TALDO1 (Transaldolase), Homo sapiens (entries 1 to 277 of 1388)

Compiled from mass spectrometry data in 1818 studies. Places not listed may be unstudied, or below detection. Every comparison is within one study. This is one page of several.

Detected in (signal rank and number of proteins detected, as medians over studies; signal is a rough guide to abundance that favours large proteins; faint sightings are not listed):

• pericytes  rank 32 of 6500 (1 study)
• CD34+ hematopoietic stem/progenitor cells  rank 34 of 7000 (1 study)
• peripheral blood leukocytes  rank 27 of 4100 (1 study)
• U1 cells (Homo sapiens with Human immunodeficiency virus 1)  rank 37 of 6400 (1 study)
• K029A cells  rank 38 of 6600 (1 study)
• mobilized peripheral blood CD34+ cells  rank 43 of 8300 (1 study)
• pericytes (Homo sapiens with Severe acute respiratory syndrome coronavirus 2)  rank 39 of 6500 (1 study)
• gingival crevicular fluid  rank 15 of 880 (1 study)
• pericytes (Homo sapiens with Human immunodeficiency virus 1 with Severe acute respiratory syndrome coronavirus 2)  rank 42 of 6500 (1 study)
• bone marrow  rank 34 of 3800 (2 studies, 19 to 50)
• skin-derived mast cells  rank 37 of 4100 (1 study)
• THP-1 macrophages (Homo sapiens with Vaccinia virus)  rank 50 of 7200 (1 study)
• AML blasts  rank 46 of 5800 (2 studies, 11 to 80)
• bone marrow leukemic blasts  rank 29 of 2200 (1 study)
• leukemic stem/progenitor cells  rank 56 of 7800 (1 study)
• synovial membrane  rank 58 of 7000 (1 study)
• chronic lymphocytic leukemia cells  rank 45 of 3800 (3 studies, 38 to 61)
• H1792 cells  rank 40 of 2900 (1 study)
• SKM-1 cells  rank 59 of 6000 (1 study)
• hematopoietic stem cells  rank 45 of 3500 (1 study)
• mesangial cells  rank 64 of 6800 (1 study)
• LS180 cells  rank 82 of 11000 (1 study)
• naive T cells  rank 58 of 5400 (1 study)
• mature monocyte-derived dendritic cells (Homo sapiens with human herpesvirus 1)  rank 49 of 3800 (1 study)
• iPSC-derived neural stem cells  rank 32 of 1500 (1 study)
• SW1463 cells  rank 78 of 8600 (1 study)
• neural retina  rank 24 of 810 (1 study)
• Caki-2 cells  rank 40 of 2100 (2 studies, 33 to 46)
• CD4+ CAR-T cells  rank 62 of 5100 (1 study)
• neutrophils  rank 47 of 2900 (5 studies, 27 to 58)
• peripheral blood leukemia cells  rank 66 of 5600 (3 studies, 65 to 110)
• cultured adipocytes  rank 68 of 6000 (1 study)
• blood neutrophils  rank 54 of 3500 (10 studies, middle half 50 to 70)
• HCCLM3 cells  rank 70 of 5800 (1 study)
• ME-1 cells  rank 70 of 5800 (1 study)
• mature monocyte-derived dendritic cells  rank 57 of 3800 (1 study)
• monocyte-derived mature dendritic cells (Homo sapiens with Human alphaherpesvirus 1)  rank 59 of 3900 (1 study)
• low-density neutrophils  rank 54 of 3200 (1 study)
• CD4+CCR6+ T cells  rank 67 of 5000 (1 study)
• Mono-Mac-6 cells  rank 74 of 6000 (1 study)
• olfactory mucosa  rank 56 of 3300 (1 study)
• monocyte-derived mature dendritic cells  rank 61 of 3900 (1 study)
• monocyte-derived mature dendritic cells (Homo sapiens with Human alphaherpesvirus 2)  rank 61 of 3900 (1 study)
• cancer-associated fibroblasts  rank 80 of 6700 (2 studies, 72 to 89)
• peripheral blood mononuclear cells  rank 77 of 5900 (5 studies, 35 to 230)
• iPSC-derived neural stem cells (Homo sapiens with Dengue virus)  rank 39 of 1500 (1 study)
• monocytes  rank 54 of 2900 (4 studies, 47 to 130)
• CD34+ bone marrow cells  rank 66 of 4100 (1 study)
• mature monocyte-derived dendritic cells (Homo sapiens with human herpesvirus 2)  rank 64 of 3800 (1 study)
• Huh7 cells (Homo sapiens with SARS coronavirus)  rank 85 of 6500 (1 study)
• iPSC-derived neural stem cells (Homo sapiens with Zika virus)  rank 41 of 1500 (1 study)
• OCI-AML2 cells  rank 78 of 5200 (2 studies, 66 to 90)
• Kasumi-1 cells  rank 73 of 4500 (3 studies, 58 to 200)
• monocytes (Homo sapiens with Zika virus)  rank 59 of 2800 (1 study)
• SNU-423 cells  rank 90 of 6600 (1 study)
• EOL-1 cells  rank 86 of 5900 (1 study)
• MEG-01 cells  rank 96 of 7300 (2 studies, 71 to 120)
• MUTZ-3 cells  rank 73 of 4200 (1 study)
• iPSC-derived astrocytes (Homo sapiens with JC polyomavirus)  rank 100 of 7600 (1 study)
• osteoblasts  rank 100 of 7100 (1 study)
• MCF7 and T47D cells  rank 100 of 7400 (1 study)
• PLB-985 cells  rank 93 of 5900 (1 study)
• A-498 cells  rank 90 of 5300 (2 studies, 88 to 93)
• Capan-2 cells  rank 62 of 2400 (3 studies, 56 to 110)
• Calu-3 cells (Homo sapiens with Severe acute respiratory syndrome coronavirus 2)  rank 110 of 7400 (4 studies, 82 to 170)
• MDA-MB-231-LM2 cells  rank 95 of 5600 (1 study)
• induced regulatory T cells  rank 75 of 3500 (1 study)
• WM239A cells  rank 110 of 7200 (1 study)
• nasal secretions  rank 48 of 1400 (1 study)
• T-ALL cells  rank 110 of 7500 (1 study)
• astrocytes (Homo sapiens with Human immunodeficiency virus 1 with Severe acute respiratory syndrome coronavirus 2)  rank 98 of 5600 (1 study)
• OCI-AML5 cells  rank 100 of 5900 (1 study)
• adipose tissue mast cells  rank 72 of 3000 (1 study)
• astrocytes (Homo sapiens with Severe acute respiratory syndrome coronavirus 2)  rank 99 of 5600 (1 study)
• AML cells  rank 100 of 5800 (4 studies, 83 to 110)
• BJ-5ta cells  rank 110 of 6400 (1 study)
• nasal epithelium ALI culture (Homo sapiens with Severe acute respiratory syndrome coronavirus 2)  rank 91 of 4300 (1 study)
• nasal epithelium ALI culture  rank 91 of 4300 (1 study)
• prostate cancer organoids  rank 120 of 7100 (1 study)
• BT-20 cells  rank 110 of 6000 (2 studies, 80 to 140)
• peripheral blood AML blasts  rank 100 of 5500 (1 study)
• SKOV3-IP1 cells  rank 110 of 6300 (1 study)
• kidney tubular epithelial cells  rank 140 of 9200 (1 study)
• lung endothelial cells  rank 130 of 8500 (1 study)
• PL-21 cells  rank 110 of 5700 (1 study)
• bone marrow mesenchymal stem cells  rank 91 of 4000 (3 studies, 81 to 240)
• liver metastasis  rank 120 of 7000 (1 study)
• dermal interstitial fluid  rank 52 of 1300 (1 study)
• SIG-M5 cells  rank 110 of 5800 (1 study)
• naive B cells  rank 84 of 3300 (2 studies, 82 to 85)
• cervical squamous cell carcinoma cells  rank 120 of 6300 (1 study)
• Ishikawa cells  rank 110 of 5400 (2 studies, 39 to 180)
• MM6 cells  rank 110 of 5900 (1 study)
• placenta barrier model  rank 120 of 7000 (1 study)
• AsPC-1 cells  rank 93 of 4000 (3 studies, 89 to 140)
• SEM cells  rank 140 of 8100 (1 study)
• SNU-475 cells  rank 48 of 1000 (1 study)
• A549 cells  rank 120 of 6200 (33 studies, middle half 92 to 160)
• memory T cells  rank 110 of 5500 (1 study)
• MRC-5 cells (Homo sapiens with Simian adenovirus Y25 with Severe acute respiratory syndrome coronavirus 2)  rank 120 of 5900 (1 study)
• LNCaP AI cells  rank 120 of 6700 (1 study)
• retina  rank 98 of 4100 (2 studies, 10 to 180)
• low-grade serous ovarian carcinoma cell lines  rank 110 of 5500 (1 study)
• SaOS-2 cells  rank 110 of 5400 (2 studies, 90 to 140)
• uterine fluid  rank 76 of 2400 (1 study)
• fibroblasts (Homo sapiens with Human betaherpesvirus 5)  rank 130 of 6900 (1 study)
• pancreatic neuroendocrine neoplasm  rank 130 of 7000 (1 study)
• differentiated neural progenitor cells  rank 120 of 5900 (1 study)
• CD3+ T cells  rank 87 of 3100 (1 study)
• OE19 cells  rank 89 of 3200 (1 study)
• SET-2 cells  rank 120 of 5900 (1 study)
• NALM-6 cells  rank 140 of 8100 (1 study)
• MOLM-13 cells  rank 110 of 4800 (4 studies, 99 to 410)
• CD8+ CAR-T cells  rank 130 of 6400 (1 study)
• brain endothelial cells  rank 150 of 8500 (1 study)
• monocyte-derived dendritic cells  rank 73 of 2100 (1 study)
• imBMEP-A cells  rank 94 of 3500 (1 study)
• kidney endothelial cells  rank 150 of 8500 (1 study)
• cultured cancer cells  rank 150 of 8300 (1 study)
• iPSC-derived retinal pigment epithelium  rank 140 of 7600 (1 study)
• osteosarcoma cells  rank 140 of 7100 (1 study)
• HFFF-TERT fibroblasts (Homo sapiens with Vaccinia virus)  rank 130 of 6900 (2 studies, 87 to 180)
• tumor  rank 130 of 6200 (1 study)
• luminal progenitor cells  rank 120 of 5800 (1 study)
• SK-MEL-28 cells  rank 130 of 7000 (2 studies, 89 to 180)
• brown adipocytes  rank 89 of 3100 (1 study)
• MV4-11 cells  rank 130 of 6300 (6 studies, 72 to 200)
• K562 cells  rank 120 of 5900 (24 studies, middle half 94 to 210)
• neurons  rank 120 of 5800 (1 study)
• HFFF-TERT fibroblasts (Homo sapiens with Human betaherpesvirus 5)  rank 140 of 7000 (2 studies, 130 to 140)
• tumor pericytes  rank 120 of 5600 (1 study)
• NCI-H292 cells  rank 74 of 2000 (1 study)
• choroid plexus organoids  rank 130 of 6300 (1 study)
• ML-2 cells  rank 130 of 5800 (1 study)
• skin mast cells  rank 91 of 2900 (1 study)
• circulating osteoprogenitor cells  rank 91 of 2900 (1 study)
• monocyte-derived macrophages  rank 100 of 3400 (11 studies, middle half 76 to 110)
• H4 cells  rank 120 of 5100 (1 study)
• tumor-associated macrophages  rank 120 of 4700 (2 studies, 95 to 140)
• B cells  rank 93 of 2900 (3 studies, 73 to 360)
• melanoma  rank 150 of 7300 (3 studies, 38 to 320)
• mammary xenograft tumor (Homo sapiens with Mus musculus)  rank 160 of 8100 (1 study)
• A549 cells (Homo sapiens with Influenza A virus)  rank 150 of 7100 (4 studies, 91 to 360)
• HFFF-TERT fibroblasts  rank 140 of 6900 (2 studies, 91 to 200)
• Calu-3 cells  rank 150 of 7400 (2 studies, 85 to 220)
• JeKo-1 cells  rank 130 of 5500 (1 study)
• patient-derived tumoroids  rank 140 of 6600 (1 study)
• OECM-1 cells  rank 140 of 6700 (1 study)
• trophectoderm-like cells  rank 160 of 8600 (1 study)
• pelvis  rank 130 of 5400 (1 study)
• conventional CD4+ T cells  rank 97 of 3000 (1 study)
• differentiated neurons  rank 100 of 3200 (1 study)
• DAOY cells  rank 140 of 5900 (2 studies, 110 to 170)
• white blood cells  rank 82 of 2100 (2 studies, 57 to 110)
• 1321N1 cells  rank 190 of 11000 (1 study)
• cardiac endothelial cells  rank 160 of 8400 (1 study)
• aortic endothelial cells  rank 140 of 6100 (2 studies, 130 to 160)
• A549 cells (Homo sapiens with Simian adenovirus Y25 with Severe acute respiratory syndrome coronavirus 2)  rank 140 of 6400 (1 study)
• valve interstitial cells  rank 160 of 7600 (1 study)
• Huh1 cells  rank 140 of 5900 (2 studies, 69 to 210)
• double-positive cells  rank 140 of 5800 (1 study)
• fibroblasts (Homo sapiens with human cytomegalovirus)  rank 150 of 6600 (1 study)
• Panc 10.05 cells  rank 140 of 5500 (1 study)
• cartilage chondrocytes  rank 100 of 3100 (1 study)
• U-937 cells  rank 130 of 4900 (7 studies, 39 to 190)
• glioma stem cells  rank 160 of 7000 (3 studies, 130 to 320)
• coronary artery endothelial cells  rank 120 of 3900 (4 studies, 66 to 320)
• KG-1 cells  rank 140 of 6000 (1 study)
• regulatory T cells  rank 100 of 3100 (1 study)
• MDA-MB-468 cells  rank 140 of 5600 (5 studies, 84 to 490)
• KM12L4a cells  rank 140 of 5600 (1 study)
• SNU-C5 cells (Homo sapiens with Escherichia coli)  rank 180 of 9100 (1 study)
• UT-7 cells  rank 150 of 5900 (1 study)
• MM.1S cells  rank 150 of 5600 (8 studies, middle half 110 to 200)
• LNCaP cells  rank 140 of 5000 (8 studies, middle half 82 to 190)
• skin tumor  rank 120 of 3500 (2 studies, 72 to 160)
• neuroepithelial stem cells  rank 110 of 3200 (1 study)
• SNU-C5 cells  rank 180 of 8000 (1 study)
• HL-60 cells  rank 130 of 4600 (6 studies, 56 to 3100)
• HEK293A cells  rank 130 of 4400 (1 study)
• 2-cell embryo  rank 160 of 6100 (1 study)
• OCI-AML3 cells  rank 130 of 4300 (3 studies, 110 to 310)
• iPSC-derived microglia  rank 140 of 4800 (4 studies, 130 to 230)
• iPSC-derived neuronal cells  rank 180 of 7600 (1 study)
• THP-1 macrophages  rank 110 of 3200 (11 studies, middle half 78 to 120)
• brainstem  rank 130 of 4000 (1 study)
• Merkel cell carcinoma xenograft tumor (Homo sapiens with Mus musculus)  rank 210 of 11000 (1 study)
• SK-MEL-2 cells  rank 160 of 6600 (1 study)
• EA.hy926 cells  rank 180 of 7900 (2 studies, 170 to 190)
• pancreatic duct-like organoids  rank 150 of 5200 (2 studies, 91 to 200)
• metastatic tumor  rank 93 of 2100 (1 study)
• cancer cell lines  rank 170 of 6900 (2 studies, 120 to 220)
• trophoblast stem cells  rank 150 of 5200 (2 studies, 77 to 220)
• vertebra  rank 160 of 5700 (1 study)
• liver endothelial cells  rank 190 of 8400 (1 study)
• VCaP cells  rank 160 of 6300 (2 studies, 94 to 230)
• bone marrow stromal cells  rank 110 of 2800 (2 studies, 62 to 160)
• NUGC cells  rank 99 of 2200 (1 study)
• DLD-1 cells  rank 140 of 4200 (8 studies, middle half 120 to 170)
• NB4 cells  rank 150 of 4900 (2 studies, 140 to 150)
• T2 cells  rank 140 of 4700 (1 study)
• NCI-H838 cells  rank 120 of 3100 (1 study)
• WaGa cells (Homo sapiens with Merkel cell polyomavirus)  rank 140 of 4200 (1 study)
• SK-MEL-147 cells  rank 190 of 8000 (1 study)
• LS1034 cells  rank 190 of 7900 (1 study)
• H1944 cells  rank 110 of 2700 (1 study)
• fibroblasts (Homo sapiens with Murine respirovirus)  rank 180 of 7300 (1 study)
• SW480 cells  rank 170 of 6500 (9 studies, middle half 100 to 210)
• Hs 766T cells  rank 100 of 2400 (2 studies, 90 to 120)
• cholangiocytes  rank 190 of 7500 (1 study)
• HPNE cells  rank 150 of 4900 (1 study)
• PSN1 cells  rank 200 of 8900 (1 study)
• KM12C cells  rank 180 of 6800 (1 study)
• T cells  rank 130 of 3700 (7 studies, 65 to 270)
• pancreatic cancer cell lines  rank 130 of 3500 (1 study)
• MNT-1 cells  rank 170 of 5800 (2 studies, 100 to 230)
• hTERT-BJ-5ta fibroblasts  rank 110 of 2300 (1 study)
• HEL92.1.7 cells  rank 170 of 5800 (1 study)
• NCI-H929 cells  rank 200 of 8500 (1 study)
• ARPE-19 cells  rank 180 of 6600 (2 studies, 100 to 260)
• OKF6/TERT1 cells  rank 140 of 4100 (1 study)
• intermediate monocytes  rank 140 of 4100 (1 study)
• THP-1 cells  rank 150 of 4400 (20 studies, middle half 94 to 220)
• GP2d cells  rank 180 of 6200 (1 study)
• lung tumor  rank 150 of 4700 (5 studies, 110 to 600)
• HUVEC  rank 170 of 6000 (7 studies, 110 to 380)
• BLM cells  rank 200 of 7700 (1 study)
• HT-29 cells  rank 190 of 7100 (6 studies, 94 to 820)
• A549-ACE2 cells (Homo sapiens with Severe acute respiratory syndrome coronavirus 2)  rank 170 of 5700 (3 studies, 63 to 210)
• OPM-2 cells  rank 200 of 8100 (1 study)
• A549-ACE2 cells (Homo sapiens with Severe acute respiratory syndrome-related coronavirus)  rank 170 of 5700 (1 study)
• T24 cells  rank 150 of 4400 (4 studies, 120 to 420)
• air-liquid interface bronchial epithelial cultures (Homo sapiens with Rhinovirus C)  rank 100 of 1900 (1 study)
• RMG-1 cells  rank 120 of 2500 (1 study)
• PeTa cells  rank 140 of 3700 (1 study)
• GAMG cells  rank 200 of 7000 (2 studies, 170 to 220)
• pancreatic tumor  rank 170 of 5100 (4 studies, 140 to 280)
• Huh-7 Lunet cells  rank 120 of 2700 (1 study)
• A549-ACE2 cells  rank 180 of 5700 (3 studies, 65 to 210)
• ascending colon  rank 110 of 2300 (1 study)
• UPMD2 cells  rank 130 of 3200 (1 study)
• leukocytes  rank 71 of 880 (1 study)
• MD55A3 cells  rank 210 of 7700 (1 study)
• blood outgrowth endothelial cells  rank 220 of 8300 (1 study)
• endothelial colony forming cells  rank 220 of 8300 (1 study)
• ovarian tumor  rank 210 of 7300 (3 studies, 160 to 330)
• giant cell tumor of bone cells  rank 200 of 7000 (1 study)
• A431 cells  rank 190 of 6200 (4 studies, 100 to 640)
• EGI-1 cells  rank 190 of 5800 (1 study)
• pheochromocytoma cells  rank 150 of 3600 (1 study)
• KM12SM cells  rank 200 of 6700 (1 study)
• DU145 cells  rank 190 of 6200 (2 studies, 150 to 240)
• CD4+ T cells  rank 130 of 2700 (5 studies, 79 to 1300)
• H460 cells  rank 170 of 4800 (2 studies, 120 to 220)
• WI-38 cells  rank 120 of 2500 (1 study)
• ovarian carcinoma  rank 170 of 4400 (1 study)
• HSB-2 cells  rank 140 of 3300 (1 study)
• upper respiratory tract swabs (Homo sapiens with Severe acute respiratory syndrome coronavirus 2)  rank 88 of 1200 (1 study)
• iPSC-derived dopaminergic neurons  rank 240 of 8800 (1 study)
• lung adenocarcinoma cells  rank 190 of 5600 (3 studies, 160 to 2900)
• RPMI-8226 cells  rank 180 of 4900 (3 studies, 120 to 210)
• MEL202 R625G-DEG cells  rank 230 of 7900 (1 study)
• RPE1 cells  rank 140 of 3000 (6 studies, 84 to 270)
• gingival crevicular fluid (Homo sapiens with microbial community)  rank 130 of 2500 (1 study)
• BT-474 cells  rank 200 of 5800 (4 studies, 160 to 210)
• colorectal tumor  rank 170 of 4000 (5 studies, 92 to 400)
• A549 cells (Homo sapiens with Influenza B virus)  rank 190 of 5300 (1 study)
• germinal vesicle oocytes  rank 200 of 6000 (1 study)
• ovarian clear cell carcinoma cells  rank 210 of 6100 (1 study)
• SW48 cells  rank 150 of 3400 (1 study)
• HEL cells  rank 200 of 5500 (1 study)
• colorectal cancer organoids  rank 180 of 4600 (4 studies, 91 to 540)
• RS4;11 cells  rank 200 of 5800 (1 study)
• thyroid gland  rank 170 of 4000 (3 studies, 140 to 230)
• fibroblasts  rank 200 of 5700 (6 studies, 140 to 580)
• activated CD4+ T cells  rank 160 of 3400 (1 study)
• SD-1 cells  rank 200 of 5700 (1 study)